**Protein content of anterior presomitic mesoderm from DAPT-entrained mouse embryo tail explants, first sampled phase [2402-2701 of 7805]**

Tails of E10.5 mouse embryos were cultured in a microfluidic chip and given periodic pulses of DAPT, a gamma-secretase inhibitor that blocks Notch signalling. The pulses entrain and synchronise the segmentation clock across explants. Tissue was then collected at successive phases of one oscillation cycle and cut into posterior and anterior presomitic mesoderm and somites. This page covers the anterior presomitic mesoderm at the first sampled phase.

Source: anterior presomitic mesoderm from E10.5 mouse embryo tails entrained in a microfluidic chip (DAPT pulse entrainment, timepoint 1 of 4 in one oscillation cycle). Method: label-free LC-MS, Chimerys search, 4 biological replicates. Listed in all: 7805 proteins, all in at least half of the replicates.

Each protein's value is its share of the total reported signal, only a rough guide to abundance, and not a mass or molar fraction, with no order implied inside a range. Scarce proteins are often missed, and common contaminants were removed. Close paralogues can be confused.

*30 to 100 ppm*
  0610010K14Rik (RIKEN cDNA 0610010K14 gene) [D3Z687]
  Aars2 (Alanine--tRNA ligase, mitochondrial) [Q14CH7]
  Acad8 (Acyl-Coenzyme A dehydrogenase family, member 8) [A0A0R4J0P1]
  Acadsb (Acyl-Coenzyme A dehydrogenase, short/branched chain) [Q7TMY2]
  Acat1 (Acetyl-CoA acetyltransferase, mitochondrial) [Q8QZT1]
  Acot9 (Acyl-coenzyme A thioesterase 9, mitochondrial) [Q9R0X4]
  Acp1 (Acid phosphatase 1, soluble) [Q4VAI2]
  Acp6 (Lysophosphatidic acid phosphatase type 6) [Q8BP40]
  Acsl4 (Long-chain-fatty-acid--CoA ligase 4) [Q9QUJ7]
  Actr10 (Actin-related protein 10) [Q9QZB7]
  Adi1 (Acireductone dioxygenase) [Q99JT9]
  Adprs (ADP-ribosylhydrolase ARH3) [Q8CG72]
  Ahdc1 (Transcription factor Gibbin) [Q6PAL7]
  Ak4 (Adenylate kinase 4, mitochondrial) [Q9WUR9]
  Akap9 (A-kinase anchor protein 9) [E9QQ10]
  Aldh4a1 (Delta-1-pyrroline-5-carboxylate dehydrogenase, mitochondrial) [Q8CHT0]
  Anapc4 (Anaphase promoting complex subunit 4, isoform CRA_b) [Q3TM92]
  Ankrd17 (Ankyrin repeat domain-containing protein 17) [Q99NH0]
  Anln (Anillin) [Q8K298]
  Ap3m1 (Putative uncharacterized protein) [Q9DBU8]
  Arhgap17 (Rho GTPase-activating protein 17) [Q3UIA2]
  Arhgef12 (Rho guanine nucleotide exchange factor 12) [F8VQN6]
  Arid1b (AT-rich interactive domain-containing protein 1B) [E9Q4N7]
  Arpp19 (cAMP-regulated phosphoprotein 19) [E9Q827]
  Atad1 (Outer mitochondrial transmembrane helix translocase) [Q9D5T0]
  Atg2b (Autophagy-related protein 2 homolog B) [Q80XK6]
  Atox1 (Copper transport protein ATOX1) [O08997]
  Atp13a1 (Endoplasmic reticulum transmembrane helix translocase) [Q9EPE9]
  Atp6v0d1 (V-type proton ATPase subunit d 1) [P51863]
  Atp6v1c1 (V-type proton ATPase subunit C 1) [Q9Z1G3]
  AW551984 (Expressed sequence AW551984) [Q8BGF0]
  Bcat1 (Branched-chain-amino-acid aminotransferase) [Q3TKJ1]
  C6EQJ5 (ASL1/3110003A17Rik fusion protein)
  Ca3 (Carbonic anhydrase 3) [P16015]
  Cadm1 (Cell adhesion molecule 1) [E9PYN1]
  Carnmt1 (Carnosine N-methyltransferase) [Q80UY1]
  Ccdc22 (Coiled-coil domain-containing protein 22) [Q9JIG7]
  Ccdc86 (Coiled-coil domain-containing protein 86) [Q9JJ89]
  Ccdc88a (Girdin) [Q5SNZ0]
  Cd2bp2 (MKIAA1178 protein) [Q69ZP6]
  Cdc123 (Translation initiation factor eIF2 assembly protein) [Q8CII2]
  Cdh1 (Cadherin 1, isoform CRA_b) [A0A0R4IZW5]
  Cdk17 (Cyclin-dependent kinase 17) [Q8K0D0]
  Cdk2ap1 (Cyclin-dependent kinase 2-associated protein 1) [O35207]
  Cdk9 (Cyclin-dependent kinase 9) [Q99J95]
  Cemip2 (Cell surface hyaluronidase) [Q5FWI3]
  Cep55 (Centrosomal protein of 55 kDa) [Q8BT07]
  Chchd6 (MICOS complex subunit Mic25) [Q91VN4]
  Chd2 (Chromodomain-helicase-DNA-binding protein 2) [E9PZM4]
  Chp1 (Calcineurin B homologous protein 1) [P61022]
  Ciao1 (Probable cytosolic iron-sulfur protein assembly protein CIAO1) [Q99KN2]
  Cip2a (RIKEN cDNA C330027C09 gene) [D3Z7B5]
  Coro2b (Coronin-2B) [Q8BH44]
  Cpd (Carboxypeptidase D) [O89001]
  Cpm (Carboxypeptidase M) [Q80V42]
  Cpsf4 (Cleavage and polyadenylation specific factor 4 isoform 1) [B2LVG5]
  Crlf3 (Cytokine receptor-like factor 3) [Q9Z2L7]
  Ctdspl2 (CTD small phosphatase-like protein 2) [Q8BG15]
  Cux1 (Protein CASP) [H3BKF6]
  Dab2ip (Disabled homolog 2-interacting protein) [Q3UHC7]
  Dad1 (Dolichyl-diphosphooligosaccharide--protein glycosyltransferase subunit DAD1) [P61804]
  Dctn3 (Dynactin subunit 3) [Q9Z0Y1]
  Dctn4 (Putative uncharacterized protein) [Q3TQY2]
  Ddt (D-dopachrome decarboxylase) [O35215]
  Ddx24 (ATP-dependent RNA helicase DDX24) [F8WJA0]
  Dhx16 (DEAH (Asp-Glu-Ala-His) box polypeptide 16) [G3X8X0]
  Dnaaf10 (Dynein axonemal assembly factor 10) [Q8BGF3]
  Dnaja3 (DnaJ homolog subfamily A member 3, mitochondrial) [Q99M87]
  Dock6 (Dedicator of cytokinesis protein 6) [A0A1L1SQR4]
  Dus3l (tRNA-dihydrouridine(47) synthase) [A0A0R4IZY9]
  Ehd4 (EH-domain containing 4) [Q1MWP9]
  Eif2b1 (Eukaryotic translation initiation factor 2B, subunit 1 (Alpha)) [Q3UZR8]
  Eif2b5 (Translation initiation factor eIF2B subunit epsilon) [Q8CHW4]
  Endog (Endonuclease G, mitochondrial) [O08600]
  Erap1 (Endoplasmic reticulum aminopeptidase 1) [Q9EQH2]
  Ero1a (ERO1-like protein alpha) [Q8R180]
  Esyt1 (Extended synaptotagmin-1) [Q3U7R1]
  Etfdh (Electron transfer flavoprotein-ubiquinone oxidoreductase, mitochondrial) [Q921G7]
  Exosc2 (Exosome complex component RRP4) [Q8VBV3]
  Fam114a2 (Protein FAM114A2) [Q8VE88]
  Fbxw8 (F-box/WD repeat-containing protein 8) [Q8BIA4]
  Fkbp2 (Peptidyl-prolyl cis-trans isomerase FKBP2) [P45878]
  Fnbp1l (Formin-binding protein 1-like) [E9PUK3]
  Fnbp4 (Formin binding protein 4) [A0A0R4IZZ6]
  Foxc2 (Forkhead box protein C2) [Q61850]
  Frzb (Secreted frizzled-related protein 3) [P97401]
  Gabarapl2 (Gamma-aminobutyric acid receptor-associated protein-like 2) [P60521]
  Gak (Cyclin-G-associated kinase) [A0A0R4J0F6]
  Gatd3 (Glutamine amidotransferase-like class 1 domain-containing protein 3, mitochondrial) [Q9D172]
  Gcc2 (GRIP and coiled-coil domain-containing protein 2) [Q8CHG3]
  Gfus (Tissue specific transplantation antigen P35B) [Q5HZI6]
  Gga2 (Putative uncharacterized protein) [Q3TVV9]
  Gldc (Glycine dehydrogenase (decarboxylating), mitochondrial) [Q91W43]
  Gmppb (Mannose-1-phosphate guanylyltransferase catalytic subunit beta) [Q8BTZ7]
  Golga2 (Golgin subfamily A member 2) [E9PUQ5]
  Grn (Granulins) [Q3U9N4]
  Gtf3c3 (General transcription factor IIIC, polypeptide 3) [Q3TMP1]
  Hacd3 (Very-long-chain (3R)-3-hydroxyacyl-CoA dehydratase 3) [Q8K2C9]
  Haus7 (HAUS augmin-like complex subunit 7) [Q8BKT8]
  Hbs1l (HBS1-like protein) [Q69ZS7]
  Hibch (3-hydroxyisobutyryl-CoA hydrolase, mitochondrial) [Q8QZS1]
  Hmg20a (High mobility group protein 20A) [Q9DC33]
  Homer3 (Homer protein homolog 3) [Q99JP6]
  Ing3 (Inhibitor of growth protein 3) [Q8VEK6]
  Inpp5f (Phosphatidylinositide phosphatase SAC2) [Q8CDA1]
  Ints11 (Integrator complex subunit 11) [Q9CWS4]
  Ints6 (Integrator complex subunit 6) [Q6PCM2]
  Iqgap2 (Ras GTPase-activating-like protein IQGAP2) [Q3UQ44]
  Irs1 (Insulin receptor substrate 1) [P35569]
  Itga3 (Integrin alpha-3) [Q62470]
  Itga6 (Itga6 protein) [Q80ZI8]
  Jmjd6 (Phosphatidylserine receptor transcript variant 2) [B2WTI2]
  Kdm2a (F-box and leucine-rich repeat protein 11) [F6YRW4]
  Kifc1 (Kinesin-like protein KIFC1) [Q9QWT9]
  Klc2 (Kinesin light chain 2) [Q91YS4]
  Kmt2d (Histone-lysine N-methyltransferase) [A0A0A0MQ73]
  Kpna4 (Importin subunit alpha-3) [A0A0B4J1E7]
  Lancl1 (Glutathione S-transferase LANCL1) [O89112]
  Lancl2 (LanC-like protein 2) [Q9JJK2]
  Larp4b (La-related protein 4B) [Q6A0A2]
  Leo1 (RNA polymerase-associated protein LEO1) [Q5XJE5]
  Limd2 (LIM domain-containing protein 2) [Q8BGB5]
  Ltv1 (Protein LTV1 homolog) [Q6NSQ7]
  Lypla1 (Acyl-protein thioesterase 1) [P97823]
  Mak16 (Protein MAK16 homolog) [Q8BGS0]
  Map1lc3b (Microtubule-associated protein 1 light chain 3 beta) [Q2TBF9]
  Map2k4 (Putative uncharacterized protein) [Q543X6]
  Map4k5 (Mitogen-activated protein kinase kinase kinase kinase) [E9PX30]
  Mapre2 (Microtubule-associated protein RP/EB family member 2) [Q8R001]
  Mark2 (Non-specific serine/threonine protein kinase) [E9QMP6]
  Mcrip1 (Mapk-regulated corepressor-interacting protein 1) [Q3UGS4]
  Mest (Mesoderm specific transcript, isoform CRA_a) [D3Z383]
  Mettl16 (Methyltransferase-like protein) [Q5SW15]
  Mex3a (Mex3 RNA-binding family member A) [G3UYU0]
  Mmut (Methylmalonyl-CoA mutase, mitochondrial) [P16332]
  Mnat1 (CDK-activating kinase assembly factor MAT1) [P51949]
  Morf4l1 (Mortality factor 4-like protein 1) [Q569V4]
  Mri1 (Methylthioribose-1-phosphate isomerase) [Q9CQT1]
  Mrpl1 (Large ribosomal subunit protein uL1m) [Q99N96]
  Mrpl13 (Large ribosomal subunit protein uL13m) [Q9D1P0]
  Mrpl37 (Large ribosomal subunit protein mL37) [Q921S7]
  Mrpl46 (Large ribosomal subunit protein mL46) [Q9EQI8]
  Mrpl9 (Mitochondrial ribosomal protein L9) [Q14B21]
  Mrps31 (Small ribosomal subunit protein mS31) [Q61733]
  Mrps5 (Small ribosomal subunit protein uS5m) [Q99N87]
  Mtch1 (Mitochondrial carrier homolog 1) [Q791T5]
  Mtf2 (Metal-response element-binding transcription factor 2) [Q02395]
  Mthfd2 (Bifunctional methylenetetrahydrofolate dehydrogenase/cyclohydrolase, mitochondrial) [P18155]
  Mvd (Diphosphomevalonate decarboxylase) [Q99JF5]
  Mycbp2 (E3 ubiquitin-protein ligase MYCBP2) [F6SMY7]
  Naa35 (N-alpha-acetyltransferase 35, NatC auxiliary subunit) [Q6PHQ8]
  Ncbp3 (Nuclear cap-binding protein subunit 3) [Q8BZR9]
  Ncstn (MKIAA0253 protein) [Q6ZQF2]
  Ndufa5 (NADH dehydrogenase [ubiquinone] 1 alpha subcomplex subunit 5) [Q9CPP6]
  Ndufs8 (NADH dehydrogenase [ubiquinone] iron-sulfur protein 8, mitochondrial) [Q8K3J1]
  Nek7 (Serine/threonine-protein kinase Nek7) [Q9ES74]
  Nelfa (Putative uncharacterized protein) [Q3UK41]
  Nelfb (Negative elongation factor B) [Q8C4Y3]
  Nhlrc2 (NHL repeat containing 2) [B2RR26]
  Nipsnap3b (Protein NipSnap homolog 3B) [Q9CQE1]
  Nkrf (NF-kappa-B-repressing factor) [Q8BY02]
  Nle1 (Putative uncharacterized protein) [Q3URT5]
  Nol10 (Putative uncharacterized protein) [Q3UFZ4]
  Nol11 (Nucleolar protein 11) [Q8BJW5]
  Nol8 (Nucleolar protein 8) [E9QKD1]
  Nsa2 (Ribosome biogenesis protein NSA2 homolog) [Q9CR47]
  Nup58 (Nucleoporin p58/p45) [Q8R332]
  Osbpl9 (Oxysterol-binding protein) [A0A1S6GWJ0]
  Pak1 (Serine/threonine-protein kinase PAK 1) [G5E884]
  Pak4 (Serine/threonine-protein kinase PAK 4) [Q8BTW9]
  Parg (Poly(ADP-ribose) glycohydrolase) [O88622]
  Pcid2 (Pcid2 protein) [A0JLQ7]
  Pelo (Protein pelota homolog) [Q3THL5]
  Pgp (Glycerol-3-phosphate phosphatase) [Q8CHP8]
  Pgrmc2 (Membrane-associated progesterone receptor component 2) [Q80UU9]
  Phldb2 (Pleckstrin homology-like domain family B member 2) [Q8K1N2]
  Pip4k2b (Phosphatidylinositol 5-phosphate 4-kinase type-2 beta) [Q80XI4]
  Pklr (Pyruvate kinase) [G3X925]
  Plcb3 (1-phosphatidylinositol 4,5-bisphosphate phosphodiesterase beta-3) [P51432]
  Plekha5 (Pleckstrin homology domain-containing, family A member 5) [E9Q6H8]
  Plk1 (Serine/threonine-protein kinase PLK) [Q3TPZ2]
  Plod1 (Procollagen-lysine,2-oxoglutarate 5-dioxygenase 1) [Q9R0E2]
  Plod2 (Procollagen-lysine,2-oxoglutarate 5-dioxygenase 2) [E9Q718]
  Pmm2 (Phosphomannomutase) [Q545N8]
  Pmvk (Phosphomevalonate kinase) [Q9D1G2]
  Pofut2 (Putative uncharacterized protein) [Q3V1L7]
  Polb (DNA polymerase beta) [Q8K409]
  Pole (DNA polymerase epsilon catalytic subunit A) [Q9WVF7]
  Polr1b (DNA-directed RNA polymerase I subunit RPA2) [P70700]
  Polr1c (Polr1c protein) [A1L3C2]
  Polr3a (DNA-directed RNA polymerase subunit) [B2RXC6]
  Pom121 (Nuclear envelope pore membrane protein POM 121) [Q8K3Z9]
  Ppip5k2 (Inositol hexakisphosphate and diphosphoinositol-pentakisphosphate kinase 2) [Q6ZQB6]
  Ppp1cb (Serine/threonine-protein phosphatase PP1-beta catalytic subunit) [P62141]
  Pqbp1 (Polyglutamine-binding protein 1) [Q91VJ5]
  Prcp (Lysosomal Pro-X carboxypeptidase) [Q7TMR0]
  Prim2 (DNA primase large subunit) [P33610]
  Prkaa1 (5'-AMP-activated protein kinase catalytic subunit alpha-1) [Q5EG47]
  Prkar2a (Protein kinase, cAMP dependent regulatory, type II alpha) [Q8K1M3]
  Prkdc (DNA-dependent protein kinase catalytic subunit) [P97313]
  Prpf39 (Pre-mRNA-processing factor 39) [E9QJV4]
  Prrc1 (Protein PRRC1) [Q3UPH1]
  Psme3ip1 (PSME3-interacting protein) [Q91WE2]
  Psph (Phosphoserine phosphatase) [Q99LS3]
  Ptgfrn (Prostaglandin F2 receptor negative regulator) [Q9WV91]
  Ptgis (Prostacyclin synthase) [O35074]
  Pygl (Alpha-1,4 glucan phosphorylase) [Q91WP9]
  Rab1b (Putative uncharacterized protein) [Q3V3C2]
  Rab3gap2 (Rab3 GTPase-activating protein non-catalytic subunit) [E9QKE4]
  Rab8a (RAB8A, member RAS oncogene family, isoform CRA_a) [Q0PD50]
  Rabggta (Putative uncharacterized protein) [Q3UIH7]
  Rasa1 (RAS p21 protein activator 1) [E9PYG6]
  Rbbp9 (Retinoblastoma binding protein 9) [A2AN96]
  Rbm27 (RNA-binding protein 27) [Q5SFM8]
  Rbm5 (RNA-binding protein 5) [Q91YE7]
  Rdh11 (Retinol dehydrogenase 11) [Q9QYF1]
  Riok1 (Serine/threonine-protein kinase RIO1) [Q922Q2]
  Riox1 (Ribosomal oxygenase 1) [Q9JJF3]
  Riox2 (Ribosomal oxygenase 2) [Q8CD15]
  Rnaseh2a (Ribonuclease H2 subunit A) [Q9CWY8]
  Rnaseh2c (Ribonuclease H2 subunit C) [Q9CQ18]
  Rnf214 (RING finger protein 214) [Q8BFU3]
  Rngtt (mRNA-capping enzyme) [Q3UA94]
  Rock1 (Rho-associated protein kinase 1) [P70335]
  Rpl7l1 (Large ribosomal subunit protein uL30-like 1) [Q9D8M4]
  Rpp40 (Ribonuclease P protein subunit p40) [Q8R1F9]
  Rprd2 (Regulation of nuclear pre-mRNA domain-containing protein 2) [Q6NXI6]
  Rps19bp1 (Active regulator of SIRT1) [Q8C6B9]
  Rraga (Ras-related GTP-binding protein A) [Q80X95]
  Rragc (Ras-related GTP-binding protein C) [Q99K70]
  Sap30bp (SAP30-binding protein) [Q02614]
  Sec63 (Translocation protein SEC63 homolog) [Q8VHE0]
  Septin8 (Septin-8) [B1AQZ0]
  Setd1a (Histone-lysine N-methyltransferase SETD1A) [E9PYH6]
  Setd3 (Actin-histidine N-methyltransferase) [Q91WC0]
  Sf3b4 (Splicing factor 3B subunit 4) [Q8QZY9]
  Sh3pxd2b (SH3 and PX domain-containing protein 2B) [A2AAY5]
  Shc1 (SHC-transforming protein 1) [P98083]
  Skic3 (Superkiller complex protein 3) [F8VPK0]
  Slc25a1 (Tricarboxylate transport protein, mitochondrial) [Q8JZU2]
  Slc25a12 (Electrogenic aspartate/glutamate antiporter SLC25A12, mitochondrial) [Q8BH59]
  Smad5 (Mothers against decapentaplegic homolog 5) [P97454]
  Smarca1 (SWI/SNF-related matrix-associated actin-dependent regulator of chromatin subfamily A member 1) [Q6PGB8]
  Smarcd2 (SWI/SNF-related matrix-associated actin-dependent regulator of chromatin subfamily D member 2) [Q99JR8]
  Smndc1 (Survival of motor neuron-related-splicing factor 30) [Q8BGT7]
  Smyd2 (N-lysine methyltransferase SMYD2) [Q8R5A0]
  Sparcl1 (SPARC-like protein 1) [P70663]
  Spart (Spartin) [Q8R1X6]
  Specc1l (Cytospin-A) [A0A0R4J0J8]
  Sptbn2 (Spectrin beta chain) [Q68FG2]
  Srgap2 (SLIT-ROBO Rho GTPase-activating protein 2) [Q91Z67]
  Srp19 (Putative uncharacterized protein) [Q9D104]
  Srpra (Signal recognition particle receptor subunit alpha) [Q9DBG7]
  Ssr4 (Putative uncharacterized protein) [Q9D8L3]
  Stk38 (Serine/threonine-protein kinase 38) [Q91VJ4]
  Svil (Supervillin) [A0A1B0GS91]
  Tacc3 (Tacc3 protein) [Q99LH8]
  Tbc1d8b (TBC1 domain family member 8B) [A3KGB4]
  Tbl2 (Transducin beta-like protein 2) [Q9R099]
  Tbx6 (T-box transcription factor TBX6) [P70327]
  Terf2 (Telomeric repeat-binding factor 2) [O35144]
  Thoc3 (THO complex subunit 3) [Q8VE80]
  Thyn1 (Thymocyte nuclear protein 1) [Q91YJ3]
  Tia1 (Cytotoxic granule associated RNA binding protein TIA1) [P52912]
  Timm29 (Mitochondrial import inner membrane translocase subunit Tim29) [Q8BGX2]
  Timm8b (Mitochondrial import inner membrane translocase subunit Tim8 B) [P62077]
  Timm9 (Mitochondrial import inner membrane translocase subunit Tim9) [Q9WV98]
  Tkfc (Triokinase/FMN cyclase) [Q8VC30]
  Tm9sf3 (Transmembrane 9 superfamily member) [Q571B0]
  Tmem214 (Transmembrane protein 214) [Q8BM55]
  Tomm22 (Mitochondrial import receptor subunit TOM22 homolog) [Q9CPQ3]
  Trappc3 (Trafficking protein particle complex subunit 3) [O55013]
  Trim24 (Transcription intermediary factor 1-alpha) [Q64127]
  Trmt112 (Uncharacterized protein) [Q5M8M3]
  Trmt5 (tRNA (guanine(37)-N(1))-methyltransferase) [Q9D0C4]
  Tsen34 (tRNA-splicing endonuclease subunit Sen34) [Q8BMZ5]
  Uap1 (Putative uncharacterized protein) [Q3TAD4]
  Ube2q1 (Ubiquitin-conjugating enzyme E2 Q1) [Q7TSS2]
  Ube3c (Ubiquitin-protein ligase E3C) [Q80U95]
  Ufl1 (E3 UFM1-protein ligase 1) [Q8CCJ3]
  Usp24 (Ubiquitin carboxyl-terminal hydrolase 24) [E9PV45]
  Utp11 (Probable U3 small nucleolar RNA-associated protein 11) [Q9CZJ1]
  Utp25 (U3 small nucleolar RNA-associated protein 25 homolog) [Q8BTT6]
  Utp3 (Something about silencing protein 10) [Q9JI13]
  Vcpip1 (MKIAA1850 protein) [Q80T83]
  Virma (RIKEN cDNA 1110037F02 gene) [E9PZY8]
  Vps26a (Vacuolar protein sorting-associated protein 26A) [P40336]
  Vps28 (Vacuolar protein sorting-associated protein 28 homolog) [Q9D1C8]
  Vwa2 (von Willebrand factor A domain-containing protein 2) [Q70UZ7]
  Wdr11 (Bromodomain and WD repeat domain containing 2, isoform CRA_a) [G5E8J3]
  Wdr37 (Putative uncharacterized protein) [Q3UK24]
  Wdr4 (tRNA (guanine-N(7)-)-methyltransferase non-catalytic subunit WDR4) [E9Q156]
  Xrn1 (5'-3' exoribonuclease 1) [F8VQ87]
  Ythdc1 (YTH domain-containing protein 1) [E9Q5K9]
  Zc3h13 (Zinc finger CCCH domain-containing protein 13) [E9Q784]
  Zfp362 (Zinc finger protein 362) [B1ASA5]
  Zfp622 (Cytoplasmic 60S subunit biogenesis factor ZNF622) [Q3U343]
  Znf423 (Zinc finger protein 423) [Q80TS5]
  Znrd2 (Protein ZNRD2) [P56873]
  Zyg11b (Protein zyg-11 homolog B) [Q3UFS0]